== Organic acids secreted into the medium by aerobically grown Streptococcus mutans UA159 ==

The filtered culture supernatant of wild-type Streptococcus mutans UA159 grown in air to mid-exponential phase was analysed for organic acids by targeted LC-MS/MS. Lactic acid is the main fermentation end product of this cariogenic bacterium. Some of the other acids may come from the growth medium itself.

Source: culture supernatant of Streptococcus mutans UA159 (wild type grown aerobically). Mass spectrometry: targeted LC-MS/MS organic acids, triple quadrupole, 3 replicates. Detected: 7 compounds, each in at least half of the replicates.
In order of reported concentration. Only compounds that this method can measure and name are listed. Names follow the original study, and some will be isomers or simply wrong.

Lactic acid; Citric acid; Succinic acid; Pyruvic acid; Malic acid; Fumaric acid; 2-Oxoglutaric acid.

Lactic acid dominates the supernatant, reflecting homolactic fermentation. Citric acid has the second largest share, well ahead of succinic acid, and it likely derives at least partly from the medium. 2-Oxoglutaric acid has the smallest share in the supernatant, although it has a large share inside the cells.